# TBK1 immunoprecipitation (Cell Signaling antibody) versus control IgG in human iPSC-derived neurons

TBK1 is a kinase that regulates selective autophagy by phosphorylating receptors such as optineurin and p62, and mutations that reduce its function cause amyotrophic lateral sclerosis and frontotemporal dementia. Induced neurons derived from human induced pluripotent stem cells were lysed at day 17, and TBK1 was pulled down with a monoclonal antibody; a non-specific rabbit IgG served as the background control.

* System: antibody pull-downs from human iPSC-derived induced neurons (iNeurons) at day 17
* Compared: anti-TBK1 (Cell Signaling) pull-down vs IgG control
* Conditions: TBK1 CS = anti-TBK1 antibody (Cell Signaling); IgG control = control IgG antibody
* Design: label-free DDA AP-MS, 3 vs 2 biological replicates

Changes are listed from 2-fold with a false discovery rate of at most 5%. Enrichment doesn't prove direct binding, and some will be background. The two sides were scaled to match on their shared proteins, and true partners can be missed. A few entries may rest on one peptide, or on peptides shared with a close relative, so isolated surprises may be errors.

Of 525 proteins tested, 1 was enriched.

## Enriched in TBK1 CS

| gene name | name | fold change | same direction in | q |
| --- | --- | --- | --- | --- |
| TBK1 | Serine/threonine-protein kinase TBK1 | 17000× | 3/3 | 1e-05 |

TBK1 itself was the protein that passed the strict enrichment test over the IgG background with this antibody, so the pull-down confirms capture of the bait; partners may have fallen below the threshold, and this comparison offers little evidence on them.